# Cavia porcellus PLCL1, Phosphoinositide phospholipase C

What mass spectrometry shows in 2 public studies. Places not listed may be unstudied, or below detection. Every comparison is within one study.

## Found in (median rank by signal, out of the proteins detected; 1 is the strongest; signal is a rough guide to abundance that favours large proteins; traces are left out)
choroid [no. 1900 of 6700 (1 study)]
retina [no. 4000 of 6600 (1 study)]

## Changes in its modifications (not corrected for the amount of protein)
S41 phosphorylation (XP_005000771.2): aortic constriction plus isoproterenol heart failure vs sham control — left ventricle free wall of guinea pig hearts — 1.3x higher (n=4)
S513 phosphorylation (XP_005000771.2): aortic constriction plus isoproterenol heart failure vs sham control — left ventricle free wall of guinea pig hearts — 1.5x higher (n=4)